**TMPO (Thymopoietin), Felis catus**

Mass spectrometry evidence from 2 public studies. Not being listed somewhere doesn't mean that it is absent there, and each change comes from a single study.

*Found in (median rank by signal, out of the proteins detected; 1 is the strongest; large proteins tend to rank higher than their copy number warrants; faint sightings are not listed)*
  renal cortex	#910 of 2600 (1 study)
  oocytes	#1000 of 3200 (1 study)
  renal medulla	#1100 of 2400 (1 study)